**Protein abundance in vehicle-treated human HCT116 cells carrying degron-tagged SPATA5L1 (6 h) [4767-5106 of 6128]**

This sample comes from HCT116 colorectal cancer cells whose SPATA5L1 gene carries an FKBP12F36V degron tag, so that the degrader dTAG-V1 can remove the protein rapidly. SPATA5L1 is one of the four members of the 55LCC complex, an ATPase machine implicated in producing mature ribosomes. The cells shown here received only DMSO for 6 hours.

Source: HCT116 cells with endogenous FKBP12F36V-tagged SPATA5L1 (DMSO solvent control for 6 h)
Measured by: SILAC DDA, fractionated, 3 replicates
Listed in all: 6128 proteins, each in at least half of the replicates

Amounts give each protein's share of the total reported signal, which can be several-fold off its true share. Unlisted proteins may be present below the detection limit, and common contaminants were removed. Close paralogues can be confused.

gene_name	name	share (ppm)
IGSF8	Immunoglobulin superfamily member 8	6.8
SIGIRR	Single Ig IL-1-related receptor	6.8
SPC24	Kinetochore protein Spc24	6.8
SLC39A6	Zinc transporter ZIP6	6.8
FBXL6	F-box/LRR-repeat protein 6	6.8
MAPRE3	Microtubule-associated protein RP/EB family member 3	6.8
SAC3D1	SAC3 domain-containing protein 1	6.7
CCNL2	Cyclin-L2	6.7
EDRF1	Erythroid differentiation-related factor 1	6.7
TIMM29	Mitochondrial import inner membrane translocase subunit Tim29	6.7
RNF31	E3 ubiquitin-protein ligase RNF31	6.7
ELP2	Elongator complex protein 2	6.7
CYTH1	Cytohesin-1	6.7
PDZD11	PDZ domain-containing protein 11	6.7
HMGN5	High mobility group nucleosome-binding domain-containing protein 5	6.7
FGD4	FYVE, RhoGEF and PH domain-containing protein 4	6.7
HAUS8	HAUS augmin-like complex subunit 8	6.7
SYNRG	Synergin gamma	6.7
ERI3	ERI1 exoribonuclease 3	6.6
CLK3	Dual specificity protein kinase CLK3	6.6
H2AC7/H2AC14/H2AC12/…	Histone H2A type 1-D	6.6
MOCS2	Molybdopterin synthase sulfur carrier subunit	6.6
INPP5K	Inositol polyphosphate 5-phosphatase K	6.6
OXNAD1	Oxidoreductase NAD-binding domain-containing protein 1	6.6
TOR4A	Torsin-4A	6.6
SIGMAR1	Sigma non-opioid intracellular receptor 1	6.6
DUS1L	tRNA-dihydrouridine(16/17) synthase [NAD(P)(+)]-like	6.6
YJU2	Splicing factor YJU2	6.6
PHLDB1	Pleckstrin homology-like domain family B member 1	6.6
PPP3R1	Calcineurin subunit B type 1	6.5
SMDT1	Essential MCU regulator, mitochondrial	6.5
SMURF2	E3 ubiquitin-protein ligase SMURF2	6.5
TMEM245	Transmembrane protein 245	6.5
RTN4IP1	NAD(P)H oxidoreductase RTN4IP1, mitochondrial	6.5
ZBTB7B	Zinc finger and BTB domain-containing protein 7B	6.5
PTPRG	Receptor-type tyrosine-protein phosphatase gamma	6.5
TRIO	Triple functional domain protein	6.5
IGSF3	Immunoglobulin superfamily member 3	6.5
SIN3B	Paired amphipathic helix protein Sin3b	6.5
FBXO11	F-box only protein 11	6.5
AGO1	Protein argonaute-1	6.5
CYBC1	Cytochrome b-245 chaperone 1	6.5
PALM3	Paralemmin-3	6.5
SNX17	Sorting nexin-17	6.5
HYCC1	Hyccin	6.5
PDLIM3	PDZ and LIM domain protein 3	6.5
TSEN54	tRNA-splicing endonuclease subunit Sen54	6.5
RBPJ	Recombining binding protein suppressor of hairless	6.5
MTA3	Metastasis-associated protein MTA3	6.5
ALKBH2	DNA oxidative demethylase ALKBH2	6.4
COL6A2	Collagen alpha-2(VI) chain	6.4
TOR1A	Torsin-1A	6.4
TIMM17A	Mitochondrial import inner membrane translocase subunit Tim17-A	6.4
RIGI	Antiviral innate immune response receptor RIG-I	6.4
RABGGTB	Geranylgeranyl transferase type-2 subunit beta	6.4
ARHGAP23	Rho GTPase-activating protein 23	6.4
CEP97	Centrosomal protein of 97 kDa	6.4
OARD1	ADP-ribose glycohydrolase OARD1	6.4
REPIN1	DNA-binding protein REPIN1	6.4
VPS35L	VPS35 endosomal protein-sorting factor-like	6.4
YIPF4	Protein YIPF4	6.4
PEX3	Peroxisomal biogenesis factor 3	6.4
A0A1B0GUL7		6.4
MED13L	Mediator of RNA polymerase II transcription subunit 13-like	6.4
SLC6A6	Sodium- and chloride-dependent taurine transporter	6.4
MAP2	Microtubule-associated protein 2	6.4
ASAP2	Arf-GAP with SH3 domain, ANK repeat and PH domain-containing protein 2	6.4
MAP7D3	MAP7 domain-containing protein 3	6.3
RUSF1	RUS family member 1	6.3
ERICH1	Glutamate-rich protein 1	6.3
FADS3	Fatty acid desaturase 3	6.3
UBE2R2	Ubiquitin-conjugating enzyme E2 R2	6.3
ZNF346	Zinc finger protein 346	6.3
ZNF146	Zinc finger protein OZF	6.3
PIGK	GPI-anchor transamidase	6.3
WDR45B	WD repeat domain phosphoinositide-interacting protein 3	6.3
HIRIP3	HIRA-interacting protein 3	6.3
POLR3H	DNA-directed RNA polymerase III subunit RPC8	6.3
YDJC	Carbohydrate deacetylase	6.3
PIK3R1	Phosphatidylinositol 3-kinase regulatory subunit alpha	6.3
CLSPN	Claspin	6.3
DCUN1D3	DCN1-like protein 3	6.3
JCAD	Junctional cadherin 5-associated protein	6.3
CDR2L	Cerebellar degeneration-related protein 2-like	6.3
USP13	Ubiquitin carboxyl-terminal hydrolase 13	6.3
GEMIN6	Gem-associated protein 6	6.3
IBTK	Inhibitor of Bruton tyrosine kinase	6.2
CENPB	Major centromere autoantigen B	6.2
CHEK1	Serine/threonine-protein kinase Chk1	6.2
OSGEP	tRNA N6-adenosine threonylcarbamoyltransferase	6.2
MIOS	GATOR2 complex protein MIOS	6.2
RBIS	Ribosomal biogenesis factor	6.2
SNX30	Sorting nexin-30	6.2
MARK1	Serine/threonine-protein kinase MARK1	6.2
BORCS6	BLOC-1-related complex subunit 6	6.2
STK26	Serine/threonine-protein kinase 26	6.2
AUH	Methylglutaconyl-CoA hydratase, mitochondrial	6.2
AADAT	Kynurenine/alpha-aminoadipate aminotransferase, mitochondrial	6.2
RIMOC1	RAB7A-interacting MON1-CCZ1 complex subunit 1	6.2
HAUS5	HAUS augmin-like complex subunit 5	6.2
URI1	Unconventional prefoldin RPB5 interactor 1	6.2
ZNF644	Zinc finger protein 644	6.2
SLC9A1	Sodium/hydrogen exchanger 1	6.2
P4HTM	Transmembrane prolyl 4-hydroxylase	6.2
RNF14	E3 ubiquitin-protein ligase RNF14	6.2
ALPG	Alkaline phosphatase, germ cell type	6.2
PGGT1B	Geranylgeranyl transferase type-1 subunit beta	6.1
MEN1	Menin	6.1
ADGRG1	Adhesion G-protein coupled receptor G1	6.1
GFER	FAD-linked sulfhydryl oxidase ALR	6.1
ODR4	Protein odr-4 homolog	6.1
PEX6	Peroxisomal ATPase PEX6	6.1
RABAC1	Prenylated Rab acceptor protein 1	6.1
ORC1	Origin recognition complex subunit 1	6.1
TRAPPC9	Trafficking protein particle complex subunit 9	6.1
GMEB1	Glucocorticoid modulatory element-binding protein 1	6.1
INCENP	Inner centromere protein	6.1
RAD18	E3 ubiquitin-protein ligase RAD18	6
BSPRY	B box and SPRY domain-containing protein	6
SOWAHC	Ankyrin repeat domain-containing protein SOWAHC	6
SORBS1	Sorbin and SH3 domain-containing protein 1	6
MICALL1	MICAL-like protein 1	6
KDM3A	Lysine-specific demethylase 3A	6
MTMR3	Phosphatidylinositol-3,5-bisphosphate 3-phosphatase MTMR3	6
RASAL1	RasGAP-activating-like protein 1	6
VPS13D	Intermembrane lipid transfer protein VPS13D	6
MED10	Mediator of RNA polymerase II transcription subunit 10	6
WDR4	tRNA (guanine-N(7)-)-methyltransferase non-catalytic subunit WDR4	6
TXNDC9	Thioredoxin domain-containing protein 9	6
TADA1	Transcriptional adapter 1	6
DTX3L	E3 ubiquitin-protein ligase DTX3L	6
NDE1	Nuclear distribution protein nudE homolog 1	6
ELF3	ETS-related transcription factor Elf-3	6
HIKESHI	Protein Hikeshi	5.9
ERCC1	DNA excision repair protein ERCC-1	5.9
COG8	Conserved oligomeric Golgi complex subunit 8	5.9
MSRB2	Methionine-R-sulfoxide reductase B2, mitochondrial	5.9
EAPP	E2F-associated phosphoprotein	5.9
RICTOR	Rapamycin-insensitive companion of mTOR	5.9
NBN	Nibrin	5.9
UFC1	Ubiquitin-fold modifier-conjugating enzyme 1	5.9
AHCYL2	Adenosylhomocysteinase 3	5.9
SMAGP	Small cell adhesion glycoprotein	5.9
F3	Tissue factor	5.9
AGAP3	Arf-GAP with GTPase, ANK repeat and PH domain-containing protein 3	5.9
ZNF428	Zinc finger protein 428	5.9
NEMP1	Nuclear envelope integral membrane protein 1	5.9
ARMC8	Armadillo repeat-containing protein 8	5.9
LRRC8C	Volume-regulated anion channel subunit LRRC8C	5.9
EPDR1	Mammalian ependymin-related protein 1	5.9
UBIAD1	UbiA prenyltransferase domain-containing protein 1	5.8
C3orf38	Uncharacterized protein C3orf38	5.8
DNAH1	Dynein axonemal heavy chain 1	5.8
TMEM179B	Transmembrane protein 179B	5.8
CISD3	CDGSH iron-sulfur domain-containing protein 3, mitochondrial	5.8
MFN1	Mitofusin-1	5.8
RNF123	E3 ubiquitin-protein ligase RNF123	5.8
ZBED4	Zinc finger BED domain-containing protein 4	5.8
XIAP	E3 ubiquitin-protein ligase XIAP	5.8
SEPHS2	Selenide, water dikinase 2	5.8
HPCAL4	Hippocalcin-like protein 4	5.8
MICAL3	[F-actin]-monooxygenase MICAL3	5.8
ARID1B	AT-rich interactive domain-containing protein 1B	5.8
KBTBD6	Kelch repeat and BTB domain-containing protein 6	5.8
TAF12	Transcription initiation factor TFIID subunit 12	5.8
RMC1	Regulator of MON1-CCZ1 complex	5.8
CXXC1	CXXC-type zinc finger protein 1	5.8
POLD3	DNA polymerase delta subunit 3	5.8
RALGAPA1	Ral GTPase-activating protein subunit alpha-1	5.8
GALNT1	Polypeptide N-acetylgalactosaminyltransferase 1	5.8
SENP7	Sentrin-specific protease 7	5.8
SLC39A11	Zinc transporter ZIP11	5.7
DERL1	Derlin-1	5.7
ATG12	Ubiquitin-like protein ATG12	5.7
CD55	Complement decay-accelerating factor	5.7
POC5	Centrosomal protein POC5	5.7
ACAD8	Isobutyryl-CoA dehydrogenase, mitochondrial	5.7
PIP5K1A	Phosphatidylinositol 4-phosphate 5-kinase type-1 alpha	5.7
TRMT61B	tRNA (adenine(58)-N(1))-methyltransferase, mitochondrial	5.7
EEPD1	Endonuclease/exonuclease/phosphatase family domain-containing protein 1	5.7
DCAF8	DDB1- and CUL4-associated factor 8	5.7
GPATCH1	G patch domain-containing protein 1	5.7
TRAPPC10	Trafficking protein particle complex subunit 10	5.7
TFAP2A	Transcription factor AP-2-alpha	5.7
USP47	Ubiquitin carboxyl-terminal hydrolase 47	5.7
GIT2	GIT ArfGAP 2	5.7
SLC7A11	Cystine/glutamate transporter	5.7
APOOL	MICOS complex subunit MIC27	5.7
SLC5A6	Sodium-dependent multivitamin transporter	5.6
TMEM126B	Complex I assembly factor TMEM126B, mitochondrial	5.6
HAX1	HCLS1-associated protein X-1	5.6
NFIA	Nuclear factor 1 A-type	5.6
RRAGC/RRAGD	Ras-related GTP-binding protein C	5.6
RELL1	RELT-like protein 1	5.6
ZKSCAN1	Zinc finger protein with KRAB and SCAN domains 1	5.6
PRXL2A	Peroxiredoxin-like 2A	5.6
RAC3	Ras-related C3 botulinum toxin substrate 3	5.6
SH2D3A	SH2 domain-containing protein 3A	5.6
HS2ST1	Heparan sulfate 2-O-sulfotransferase 1	5.6
PIBF1	Progesterone-induced-blocking factor 1	5.5
TSPAN6	Tetraspanin-6	5.5
COMMD5	COMM domain-containing protein 5	5.5
GPC4	Glypican-4	5.5
MTRF1L	Peptide chain release factor 1-like, mitochondrial	5.5
BLOC1S3	Biogenesis of lysosome-related organelles complex 1 subunit 3	5.5
TRIM27	Zinc finger protein RFP	5.5
BUB1B	Mitotic checkpoint serine/threonine-protein kinase BUB1 beta	5.5
DGAT1	Diacylglycerol O-acyltransferase 1	5.5
MPP1	55 kDa erythrocyte membrane protein	5.5
PGM2L1	Glucose 1,6-bisphosphate synthase	5.5
EMC6	ER membrane protein complex subunit 6	5.5
H6PD	GDH/6PGL endoplasmic bifunctional protein	5.5
B4GALT5	Beta-1,4-galactosyltransferase 5	5.5
RAB12	Ras-related protein Rab-12	5.5
WDR83	WD repeat domain-containing protein 83	5.5
ARAF	Serine/threonine-protein kinase A-Raf	5.5
SERPINE2	Glia-derived nexin	5.5
KIAA0930	Uncharacterized protein KIAA0930	5.5
BCL7B	B-cell CLL/lymphoma 7 protein family member B	5.5
CC2D2A	Coiled-coil and C2 domain-containing protein 2A	5.5
BECN1	Beclin-1	5.5
TRMU	Mitochondrial tRNA-specific 2-thiouridylase 1	5.4
BLOC1S5	Biogenesis of lysosome-related organelles complex 1 subunit 5	5.4
TWNK	Twinkle mtDNA helicase	5.4
ZNF131	Zinc finger protein 131	5.4
CIB1	Calcium and integrin-binding protein 1	5.4
DHX32	Putative pre-mRNA-splicing factor ATP-dependent RNA helicase DHX32	5.4
FAM133B/FAM133A	Protein FAM133B	5.4
USP32	Ubiquitin carboxyl-terminal hydrolase 32	5.4
SDHAF3	Succinate dehydrogenase assembly factor 3, mitochondrial	5.4
PTPN13	Tyrosine-protein phosphatase non-receptor type 13	5.4
TMEM41A	Transmembrane protein 41A	5.4
TRABD	TraB domain-containing protein	5.4
RHOT1	Mitochondrial Rho GTPase 1	5.4
ADNP2	Activity-dependent neuroprotector homeobox protein 2	5.4
SMAP2	Stromal membrane-associated protein 2	5.4
KLRG2	Killer cell lectin-like receptor subfamily G member 2	5.4
CHTF8	Chromosome transmission fidelity protein 8 homolog	5.4
AVL9	Late secretory pathway protein AVL9 homolog	5.4
NTHL1	Endonuclease III-like protein 1	5.4
AP1S3	AP-1 complex subunit sigma-3	5.4
LIN54	Protein lin-54 homolog	5.4
RSBN1L	Lysine-specific demethylase RSBN1L	5.4
COA1	Cytochrome c oxidase assembly factor 1 homolog	5.3
RAPGEF2	Rap guanine nucleotide exchange factor 2	5.3
DTNBP1	Dysbindin	5.3
CMTR1	Cap-specific mRNA (nucleoside-2'-O-)-methyltransferase 1	5.3
GLDC	Glycine dehydrogenase (decarboxylating), mitochondrial	5.3
PTPRE	Receptor-type tyrosine-protein phosphatase epsilon	5.3
LPCAT4	Lysophospholipid acyltransferase LPCAT4	5.3
SLC12A9	Solute carrier family 12 member 9	5.3
HLA-E	HLA class I histocompatibility antigen, alpha chain E	5.3
KDM1B	Lysine-specific histone demethylase 2	5.3
CNNM2	Metal transporter CNNM2	5.3
MZT2A	Mitotic-spindle organizing protein 2A	5.3
STARD10	START domain-containing protein 10	5.3
NDC80	Kinetochore protein NDC80 homolog	5.3
OPA3	Optic atrophy 3 protein	5.3
ANAPC5	Anaphase-promoting complex subunit 5	5.3
GTPBP6	Putative GTP-binding protein 6	5.3
MTCL2	Microtubule cross-linking factor 2	5.3
DNMT3A	DNA (cytosine-5)-methyltransferase 3A	5.3
SLC38A9	Neutral amino acid transporter 9	5.3
VPS11	Vacuolar protein sorting-associated protein 11 homolog	5.2
PLA2G4A	Cytosolic phospholipase A2	5.2
MLLT1	Protein ENL	5.2
ZNF281	Zinc finger protein 281	5.2
GNAQ	Guanine nucleotide-binding protein G(q) subunit alpha	5.2
TARBP2	RISC-loading complex subunit TARBP2	5.2
NSD1	Histone-lysine N-methyltransferase, H3 lysine-36 specific	5.2
MLX	Max-like protein X	5.2
GON4L	GON-4-like protein	5.2
EXTL3	Exostosin-like 3	5.2
POGLUT3	Protein O-glucosyltransferase 3	5.2
LARP1B	La-related protein 1B	5.2
RIPK2	Receptor-interacting serine/threonine-protein kinase 2	5.2
DCP2	m7GpppN-mRNA hydrolase	5.2
ITPR2	Inositol 1,4,5-trisphosphate-gated calcium channel ITPR2	5.2
TMEM259	Membralin	5.2
DGKZ	Diacylglycerol kinase zeta	5.2
DAPK3	Death-associated protein kinase 3	5.2
CLCN7	H(+)/Cl(-) exchange transporter 7	5.2
ZBTB8OS	Protein archease	5.2
ATF2	Cyclic AMP-dependent transcription factor ATF-2	5.1
ATP6V0A2	V-type proton ATPase 116 kDa subunit a 2	5.1
APOL2	Apolipoprotein L2	5.1
RRN3	RNA polymerase I-specific transcription initiation factor RRN3	5.1
NKAP	NF-kappa-B-activating protein	5.1
PPP1R11	E3 ubiquitin-protein ligase PPP1R11	5.1
UNC119	Protein unc-119 homolog A	5.1
ARHGEF5	Rho guanine nucleotide exchange factor 5	5.1
TUT1	Speckle targeted PIP5K1A-regulated poly(A) polymerase	5.1
CLDN3	Claudin-3	5.1
BRMS1L	Breast cancer metastasis-suppressor 1-like protein	5.1
RBM47	RNA-binding protein 47	5.1
SMARCD1	SWI/SNF-related matrix-associated actin-dependent regulator of chromatin subfamily D member 1	5.1
FASTKD3	FAST kinase domain-containing protein 3, mitochondrial	5.1
OSBPL5	Oxysterol-binding protein-related protein 5	5.1
DMAC1	Distal membrane-arm assembly complex protein 1	5.1
RUSC1	AP-4 complex accessory subunit RUSC1	5.1
TMEM106B	Transmembrane protein 106B	5.1
MRGBP	MRG/MORF4L-binding protein	5.1
UBASH3B	Ubiquitin-associated and SH3 domain-containing protein B	5.1
STBD1	Starch-binding domain-containing protein 1	5.1
ADAT2	tRNA-specific adenosine deaminase 2	5.1
VPS41	Vacuolar protein sorting-associated protein 41 homolog	5.1
RMND5A	E3 ubiquitin-protein transferase RMND5A	5.1
NEIL2	Endonuclease 8-like 2	5.1
ABAT	4-aminobutyrate aminotransferase, mitochondrial	5
EAF1	ELL-associated factor 1	5
PARD3	Partitioning defective 3 homolog	5
MARCHF6	E3 ubiquitin-protein ligase MARCHF6	5
UBP1	Upstream-binding protein 1	5
FEM1C	Protein fem-1 homolog C	5
NCKIPSD	NCK-interacting protein with SH3 domain	5
FAM241A	Uncharacterized protein FAM241A	5
MLKL	Mixed lineage kinase domain-like protein	5
RAB3IL1	Guanine nucleotide exchange factor for Rab-3A	5
CHKA	Choline kinase alpha	5
MTMR12	Myotubularin-related protein 12	5
TAF3	Transcription initiation factor TFIID subunit 3	5
BCL9L	B-cell CLL/lymphoma 9-like protein	5
TAF6L	TAF6-like RNA polymerase II p300/CBP-associated factor-associated factor 65 kDa subunit 6L	5
CKAP2	Cytoskeleton-associated protein 2	5
MTF2	Metal-response element-binding transcription factor 2	5
SYNE1	Nesprin-1	5
RAPGEF6	Rap guanine nucleotide exchange factor 6	5
R3HDM1	R3H domain-containing protein 1	5
AURKB	Aurora kinase B	5
ITGA5	Integrin alpha-5	5
RABIF	Guanine nucleotide exchange factor MSS4	5
MT-ATP6	ATP synthase F(0) complex subunit a	4.9
DMAC2	Distal membrane-arm assembly complex protein 2	4.9
PNKD	Probable thioesterase PNKD	4.9
FASTKD1	FAST kinase domain-containing protein 1, mitochondrial	4.9
RAB43	Ras-related protein Rab-43	4.9
SLC27A6	Long-chain fatty acid transport protein 6	4.9
ARNT	Aryl hydrocarbon receptor nuclear translocator	4.9
MTUS1	Microtubule-associated tumor suppressor 1	4.9
DDX11L8	Putative ATP-dependent DNA helicase DDX11-like protein 8	4.9